GEO11246p1 (LD45253), Drosophila melanogaster

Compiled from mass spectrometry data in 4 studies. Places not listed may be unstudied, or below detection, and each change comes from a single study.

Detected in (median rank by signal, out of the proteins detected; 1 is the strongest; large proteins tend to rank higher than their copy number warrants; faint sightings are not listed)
- prepupa — no. 4000 of 6900 (1 study)

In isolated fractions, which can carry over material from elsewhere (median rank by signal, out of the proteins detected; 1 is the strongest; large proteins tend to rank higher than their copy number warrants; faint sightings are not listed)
- embryo, nucleus — no. 860 of 3600 (1 study)
- L2-4 cells, chromatin — no. 950 of 3400 (1 study)

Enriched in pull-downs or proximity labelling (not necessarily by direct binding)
- oligo-dT polyA+ RNA pull-downs from Drosophila S2 cells | UV crosslinked vs non-crosslinked | quantified only in UV (n=3)